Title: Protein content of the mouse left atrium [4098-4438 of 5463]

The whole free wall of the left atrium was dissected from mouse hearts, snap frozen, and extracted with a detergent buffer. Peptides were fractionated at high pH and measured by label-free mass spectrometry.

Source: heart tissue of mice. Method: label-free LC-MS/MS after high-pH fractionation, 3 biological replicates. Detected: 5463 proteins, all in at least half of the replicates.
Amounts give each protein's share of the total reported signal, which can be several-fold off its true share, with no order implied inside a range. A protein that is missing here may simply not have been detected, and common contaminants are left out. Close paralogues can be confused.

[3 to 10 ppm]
- Aamp – angio-associated migratory protein
- Abcc1 – Multidrug resistance-associated protein 1
- Abhd6 – Monoacylglycerol lipase ABHD6
- Acbd5 – Acyl-CoA-binding domain-containing protein 5
- Acot8 – Acyl-coenzyme A thioesterase 8
- Acox3 – Peroxisomal acyl-coenzyme A oxidase 3
- Acsl4 – Long-chain-fatty-acid--CoA ligase 4
- Acta2/Actg2 – Actin, aortic smooth muscle
- Adamts8 – a disintegrin-like and metallopeptidase (reprolysin type) with thrombospondin type 1 motif, 8
- Adamtsl4 – ADAMTS-like protein 4
- Afg3l1 – Mitochondrial inner membrane m-AAA protease component AFG3L1
- Aftph – Aftiphilin
- Alg13 – UDP-N-acetylglucosamine transferase subunit ALG13
- Alg5 – Dolichyl-phosphate beta-glucosyltransferase
- Ampd2 – AMP deaminase 2
- Ankmy2 – Ankyrin repeat and MYND domain-containing protein 2
- Ankrd40 – Ankyrin repeat domain-containing protein 40
- Ankrd44 – ankyrin repeat domain 44
- Ap1s1 – AP-1 complex subunit sigma-1A
- Ap3s2 – AP-3 complex subunit sigma-2
- Ap4e1 – AP-4 complex subunit epsilon-1
- Apbb1 – amyloid beta (A4) precursor protein-binding, family B, member 1
- Apbb2 – Amyloid beta precursor protein binding family B member 2
- Aqr – RNA helicase aquarius
- Arhgap29 – Rho GTPase-activating protein 29
- Arhgef10l – Rho guanine nucleotide exchange factor 10-like protein
- Arhgef17 – Rho guanine nucleotide exchange factor 17
- Arl1 – ADP-ribosylation factor-like protein 1
- Arl6ip1 – ADP-ribosylation factor-like protein 6-interacting protein 1
- Arln – Sarcoplasmic/endoplasmic reticulum calcium ATPase regulator ARLN
- Art4 – Ecto-ADP-ribosyltransferase 4
- Aspa – Aspartoacylase
- Atg5 – Autophagy protein 5
- Atg9a – autophagy related 9A
- Atp2c1 – Calcium-transporting ATPase type 2C member 1
- Atp7a – ATPase, Cu++ transporting, alpha polypeptide
- AU022252 – Uncharacterized protein C1orf50 homolog
- B4gat1 – Beta-1,4-glucuronyltransferase 1
- Babam2 – BRISC and BRCA1-A complex member 2
- BC017158 – cDNA sequence BC017158
- Bid – BH3-interacting domain death agonist
- Bloc1s1 – Biogenesis of lysosome-related organelles complex 1 subunit 1
- Bloc1s2 – Biogenesis of lysosome-related organelles complex 1 subunit 2
- Bltp1 – Bridge-like lipid transfer protein family member 1
- Bmp3 – Bone morphogenetic protein 3
- Bmx – BMX non-receptor tyrosine kinase
- Bnip3 – BCL2/adenovirus E1B 19 kDa protein-interacting protein 3
- Borcs6 – BLOC-1-related complex subunit 6
- Borcs7 – BLOC-1-related complex subunit 7
- Brd4 – Bromodomain-containing protein 4
- Btd – biotinidase
- Ca14 – Carbonic anhydrase 14
- Ca8 – Carbonic anhydrase-related protein
- Capn5 – Calpain-5
- Cask – Peripheral plasma membrane protein CASK
- Ccdc12 – Coiled-coil domain-containing protein 12
- Ccdc186 – Coiled-coil domain-containing protein 186
- Ccny – Cyclin-Y
- Ccpg1 – Cell cycle progression protein 1
- Cd44 – CD44 antigen
- Cdc34 – Ubiquitin-conjugating enzyme E2 R1
- Cdc42bpa – CDC42 binding protein kinase alpha
- Cdc42ep1 – CDC42 effector protein (Rho GTPase binding) 1
- Cdk6 – Cyclin-dependent kinase 6
- Chmp7 – Charged multivesicular body protein 7
- Cnot10 – CCR4-NOT transcription complex subunit 10
- Cnrip1 – CB1 cannabinoid receptor-interacting protein 1
- Cog1 – Conserved oligomeric Golgi complex subunit 1
- Cog6 – component of oligomeric golgi complex 6
- Col4a2 – Collagen alpha-2(IV) chain
- Copz2 – Coatomer subunit zeta-2
- Coq8b – aarF domain containing kinase 4
- Cox11 – Cytochrome c oxidase assembly protein COX11, mitochondrial
- Cpeb3 – cytoplasmic polyadenylation element binding protein 3
- Cpsf3 – Cleavage and polyadenylation specificity factor subunit 3
- Cpsf7 – Cleavage and polyadenylation specificity factor subunit 7
- Crbn – Protein cereblon
- Crp – C-reactive protein
- Crym – Ketimine reductase mu-crystallin
- Ctc1 – CST complex subunit CTC1
- Ctnnal1 – Alpha-catulin
- Cul4b – Cullin-4B
- Cyth1 – Cytohesin-1
- D17h6s53e – Uncharacterized protein C6orf47 homolog
- Daglb – Diacylglycerol lipase-beta
- Dcaf5 – DDB1- and CUL4-associated factor 5
- Dcaf7 – DDB1- and CUL4-associated factor 7
- Dclk1 – Serine/threonine-protein kinase DCLK1
- Dctpp1 – dCTP pyrophosphatase 1
- Dennd10 – DENN domain-containing protein 10
- Dennd5a – DENN domain-containing protein 5A
- Dera – Deoxyribose-phosphate aldolase
- Dgke – Diacylglycerol kinase epsilon
- Dipk2a – Divergent protein kinase domain 2A
- Dmxl2 – Dmx-like 2
- Dnajc2 – DnaJ homolog subfamily C member 2
- Dnajc25 – DnaJ homolog subfamily C member 25
- Dnm1 – Dynamin-1
- Dnm3 – Dynamin-3
- Dusp28 – Dual specificity phosphatase 28
- Eef1akmt1 – N-6 adenine-specific DNA methyltransferase 2 (putative)
- Efr3a – Protein EFR3 homolog A
- Ehd3 – EH domain-containing protein 3
- Eif2d – Eukaryotic translation initiation factor 2D
- Elmod2 – ELMO domain-containing protein 2
- Elp3 – Elongator complex protein 3
- ENSMUSG00000024592 – Glutaredoxin-like protein C5orf63 homolog
- ENSMUSG00000032403 – Uncharacterized protein C15orf61 homolog
- Ephb4 – Eph receptor B4
- Erc2 – ERC protein 2
- Exoc6 – exocyst complex component 6
- Ext2 – Exostosin-2
- Fam98c – family with sequence similarity 98, member C
- Fbxl20 – F-box/LRR-repeat protein 20
- Fbxo30 – F-box only protein 30
- Fhip1b – FHF complex subunit HOOK-interacting protein 1B
- Fmnl1 – Formin-like protein 1
- Gabarapl1 – Gamma-aminobutyric acid receptor-associated protein-like 1
- Gabarapl2 – Gamma-aminobutyric acid receptor-associated protein-like 2
- Galns – N-acetylgalactosamine-6-sulfatase
- Gas6 – Growth arrest-specific protein 6
- Gde1 – Glycerophosphodiester phosphodiesterase 1
- Gfod1 – Glucose-fructose oxidoreductase domain-containing protein 1
- Gfpt1 – Glutamine--fructose-6-phosphate aminotransferase [isomerizing] 1
- Gga3 – ADP-ribosylation factor-binding protein GGA3
- Ggh – Gamma-glutamyl hydrolase
- Gigyf2 – GRB10-interacting GYF protein 2
- Gna12 – Guanine nucleotide-binding protein subunit alpha-12
- Gnb3 – Guanine nucleotide-binding protein G(I)/G(S)/G(T) subunit beta-3
- Gnpda2 – Glucosamine-6-phosphate deaminase 2
- Gp5 – glycoprotein 5 (platelet)
- Gpat3 – Glycerol-3-phosphate acyltransferase 3
- Gpx8 – Probable glutathione peroxidase 8
- Gsdmd – Gasdermin-D
- Gstm4 – Glutathione S-transferase Mu 4
- H1fx – H1 histone family, member X
- Habp2 – hyaluronic acid binding protein 2
- Hacd1 – protein tyrosine phosphatase-like (proline instead of catalytic arginine), member a
- Hacl1 – 2-hydroxyacyl-CoA lyase 1
- Hdac10 – Polyamine deacetylase HDAC10
- Hdac2 – histone deacetylase 2
- Hdac4 – Histone deacetylase 4
- Hemk2 – Methyltransferase HEMK2
- Hexa – Beta-hexosaminidase subunit alpha
- Homer2 – Homer protein homolog 2
- Homer3 – Homer protein homolog 3
- Hyal2 – Hyaluronidase-2
- Hydin – Hydrocephalus-inducing protein
- Igfbp4 – Insulin-like growth factor-binding protein 4
- Il16 – Pro-interleukin-16
- Inpp4a – inositol polyphosphate-4-phosphatase, type I
- Iqsec1 – IQ motif and Sec7 domain 1
- Irf2bpl – Probable E3 ubiquitin-protein ligase IRF2BPL
- Islr – Immunoglobulin superfamily containing leucine-rich repeat protein
- Itfg1 – T-cell immunomodulatory protein
- Itfg2 – KICSTOR complex protein ITFG2
- Jam2 – Junctional adhesion molecule B
- Jmy – junction-mediating and regulatory protein
- Jpt2 – Jupiter microtubule associated homolog 2
- Kif16b – Kinesin-like protein KIF16B
- Lancl3 – LanC-like protein 3
- Lcat – Phosphatidylcholine-sterol acyltransferase
- Lmod3 – Leiomodin-3
- Lmtk2 – Serine/threonine-protein kinase LMTK2
- Lonp2 – Lon protease homolog 2, peroxisomal
- Loxl1 – lysyl oxidase-like 1
- Lpgat1 – lysophosphatidylglycerol acyltransferase 1
- Lrrc10 – Leucine-rich repeat-containing protein 10
- Lrrc8c – Volume-regulated anion channel subunit LRRC8C
- Lrrfip1 – Leucine-rich repeat flightless-interacting protein 1
- Lsm7 – U6 snRNA-associated Sm-like protein LSm7
- Lsmem1 – Leucine-rich single-pass membrane protein 1
- Ltbp3 – Latent-transforming growth factor beta-binding protein 3
- Maea – E3 ubiquitin-protein transferase MAEA
- Magt1 – Dolichyl-diphosphooligosaccharide--protein glycosyltransferase subunit MAGT1
- Map1a – microtubule-associated protein 1 A
- Mark3 – MAP/microtubule affinity-regulating kinase 3
- Mbd2 – Methyl-CpG-binding domain protein 2
- Mcrip1 – Mapk-regulated corepressor-interacting protein 1
- Mettl2 – tRNA N(3)-cytidine methyltransferase METTL2
- Mgl2 – macrophage galactose N-acetyl-galactosamine specific lectin 2
- Mgrn1 – E3 ubiquitin-protein ligase MGRN1
- Micall1 – MICAL-like protein 1
- Miga2 – Mitoguardin 2
- Mink1 – misshapen-like kinase 1 (zebrafish)
- Mios – GATOR2 complex protein MIOS
- Mocs1 – Molybdenum cofactor biosynthesis protein 1
- Mrm3 – rRNA methyltransferase 3, mitochondrial
- Mrpl35 – Large ribosomal subunit protein bL35m
- Mrvi1 – MRV integration site 1
- Mterf4 – Transcription termination factor 4, mitochondrial
- Mtmr6 – Phosphatidylinositol-3,5-bisphosphate 3-phosphatase MTMR6
- Mtnd5 – NADH-ubiquinone oxidoreductase chain 5
- Mto1 – mitochondrial translation optimization 1 homolog (S. cerevisiae)
- Mvb12a – Multivesicular body subunit 12A
- Mycbp2 – E3 ubiquitin-protein ligase MYCBP2
- Myo1b – myosin IB
- Myot – Myotilin
- Naa30 – N(alpha)-acetyltransferase 30, NatC catalytic subunit
- Naa35 – N-alpha-acetyltransferase 35, NatC auxiliary subunit
- Necap1 – Adaptin ear-binding coat-associated protein 1
- Nemf – Ribosome quality control complex subunit NEMF
- Nhp2 – H/ACA ribonucleoprotein complex subunit 2
- Nkiras2 – NF-kappa-B inhibitor-interacting Ras-like protein 2
- Nop56 – Nucleolar protein 56
- Nos1ap – Carboxyl-terminal PDZ ligand of neuronal nitric oxide synthase protein
- Npl – N-acetylneuraminate lyase
- Nubp1 – Cytosolic Fe-S cluster assembly factor NUBP1
- Nup35 – Nucleoporin NUP35
- Os9 – Protein OS-9
- Osbp2 – Oxysterol-binding protein 2
- Osbpl6 – oxysterol binding protein-like 6
- Otud7b – OTU domain-containing protein 7B
- Otulin – Ubiquitin thioesterase otulin
- Paox – Peroxisomal N(1)-acetyl-spermine/spermidine oxidase
- Papln – Papilin
- Parn – poly(A)-specific ribonuclease (deadenylation nuclease)
- Pcnt – pericentrin (kendrin)
- Pde5a – cGMP-specific 3',5'-cyclic phosphodiesterase
- Peak1 – Inactive tyrosine-protein kinase PEAK1
- Pex6 – Peroxisomal ATPase PEX6
- Pggt1b – protein geranylgeranyltransferase type I, beta subunit
- Pgm2l1 – Glucose 1,6-bisphosphate synthase
- Pgs1 – CDP-diacylglycerol--glycerol-3-phosphate 3-phosphatidyltransferase, mitochondrial
- Phyhd1 – phytanoyl-CoA dioxygenase domain containing 1
- Pi4k2a – Phosphatidylinositol 4-kinase type 2-alpha
- Pigt – GPI-anchor transamidase component PIGT
- Pip4k2a – Phosphatidylinositol 5-phosphate 4-kinase type-2 alpha
- Plcg2 – 1-phosphatidylinositol 4,5-bisphosphate phosphodiesterase gamma-2
- Pld3 – 5'-3' exonuclease PLD3
- Plekha2 – Pleckstrin homology domain-containing family A member 2
- Plekha7 – Pleckstrin homology domain-containing family A member 7
- Plrg1 – Pleiotropic regulator 1
- Ppm1l – Protein phosphatase 1L
- Ppp1r18 – Phostensin
- Ppp2r1b – protein phosphatase 2, regulatory subunit A, beta
- Pqbp1 – Polyglutamine-binding protein 1
- Prcp – Lysosomal Pro-X carboxypeptidase
- Proc – Vitamin K-dependent protein C
- Prox1 – Prospero homeobox protein 1
- Proz – Vitamin K-dependent protein Z
- Prss23 – Serine protease 23
- Psph – Phosphoserine phosphatase
- Ptprj – protein tyrosine phosphatase, receptor type, J
- Pvr – poliovirus receptor
- Rab23 – RAB23, member RAS oncogene family
- Rab28 – Ras-related protein Rab-28
- Rarres2 – retinoic acid receptor responder (tazarotene induced) 2
- Rasgrp2 – RAS guanyl-releasing protein 2
- Raver1 – Ribonucleoprotein PTB-binding 1
- Rbm17 – Splicing factor 45
- Rbm22 – Pre-mRNA-splicing factor RBM22
- Rbm26 – RNA binding motif protein 26
- Rbms2 – RNA-binding motif, single-stranded-interacting protein 2
- Reck – Reversion-inducing cysteine-rich protein with Kazal motifs
- Rer1 – Protein RER1
- Rmc1 – Regulator of MON1-CCZ1 complex
- Rnf207 – RING finger protein 207
- Rpl22l1 – Ribosomal protein eL22-like 1
- Saraf – transmembrane protein 66
- Scfd2 – Sec1 family domain-containing protein 2
- Sec61a1/Sec61a2 – Protein transport protein Sec61 subunit alpha isoform 1
- Sephs2 – Selenide, water dikinase 2
- Septin6 – Septin-6
- Serac1 – Protein SERAC1
- Sestd1 – SEC14 domain and spectrin repeat-containing protein 1
- Sik2 – salt inducible kinase 2
- Sil1 – Nucleotide exchange factor SIL1
- Slc25a23 – Mitochondrial adenyl nucleotide antiporter SLC25A23
- Slc25a34 – Solute carrier family 25 member 34
- Slc25a40 – Mitochondrial glutathione transporter SLC25A40
- Slc2a1 – Solute carrier family 2, facilitated glucose transporter member 1
- Slc4a3 – Anion exchange protein 3
- Smad4 – Mothers against decapentaplegic homolog 4
- Smarca2 – SWI/SNF related, matrix associated, actin dependent regulator of chromatin, subfamily a, member 2
- Smco1 – Single-pass membrane and coiled-coil domain-containing protein 1
- Smoc1 – SPARC related modular calcium binding 1
- Smurf2 – E3 ubiquitin-protein ligase SMURF2
- Snw1 – SNW domain containing 1
- Snx15 – Sorting nexin-15
- Sphkap – SPHK1 interactor, AKAP domain containing
- Sptlc1 – Serine palmitoyltransferase 1
- Srrm1 – serine/arginine repetitive matrix 1
- Stag1 – Cohesin subunit SA-1
- Stam2 – Signal transducing adapter molecule 2
- Stard7 – StAR-related lipid transfer protein 7, mitochondrial
- Stx2 – syntaxin 2
- Stxbp2 – Syntaxin-binding protein 2
- Stxbp5 – syntaxin binding protein 5 (tomosyn)
- Sympk – Symplekin
- Tacc1 – transforming, acidic coiled-coil containing protein 1
- Tap1 – Antigen peptide transporter 1
- Tax1bp1 – Tax1-binding protein 1 homolog
- Tbc1d13 – TBC1 domain family member 13
- Tbc1d24 – TBC1 domain family member 24
- Tbcd – Tubulin-specific chaperone D
- Tbk1 – Serine/threonine-protein kinase TBK1
- Tex264 – Testis-expressed protein 264 homolog
- Tfb1m – Dimethyladenosine transferase 1, mitochondrial
- Tfb2m – Dimethyladenosine transferase 2, mitochondrial
- Tgfbr3 – transforming growth factor, beta receptor III
- Tgs1 – Trimethylguanosine synthase
- Tgtp1 – T cell specific GTPase 1
- Thoc3 – THO complex subunit 3
- Tmem119 – Transmembrane protein 119
- Tmem126b – Complex I assembly factor TMEM126B, mitochondrial
- Tmem14c – Transmembrane protein 14C
- Tmem35a – Novel acetylcholine receptor chaperone
- Tmem41b – Transmembrane protein 41B
- Tnfaip8 – tumor necrosis factor, alpha-induced protein 8
- Tor1b – Torsin-1B
- Tp53bp1 – TP53-binding protein 1
- Tprkb – EKC/KEOPS complex subunit Tprkb
- Trim3 – Tripartite motif-containing protein 3
- Trir – Telomerase RNA component interacting RNase
- Tsen34 – tRNA-splicing endonuclease subunit Sen34
- Tsr2 – TSR2 20S rRNA accumulation
- Ttc9c – Tetratricopeptide repeat protein 9C
- Tubb3 – Tubulin beta-3 chain
- Tubb4a – Tubulin beta-4A chain
- Ube2h – Ubiquitin-conjugating enzyme E2 H
- Ubxn8 – UBX domain protein 8
- Unc45a – unc-45 homolog A (C. elegans)
- Upk1b – Uroplakin-1b
- Uts2b – Urotensin-2B
- Vma22 – Vacuolar ATPase assembly protein VMA22
- Vps37a – Vacuolar protein sorting-associated protein 37A
- Vrk1 – Serine/threonine-protein kinase VRK1
- Washc1 – WASH complex subunit 1
- Washc3 – WASH complex subunit 3
- Washc4 – WASH complex subunit 4
- Wbp11 – WW domain-binding protein 11
- Wdr45b – WD repeat domain phosphoinositide-interacting protein 3
- Xpo5 – Exportin-5
- Yes1 – Tyrosine-protein kinase Yes
- Yy1 – Transcriptional repressor protein YY1
- Zc2hc1a – Zinc finger C2HC domain-containing protein 1A
- Zc3h4 – zinc finger CCCH-type containing 4
- Zdhhc5 – Palmitoyltransferase ZDHHC5
- Zfp185 – zinc finger protein 185
- Zranb2 – Zinc finger Ran-binding domain-containing protein 2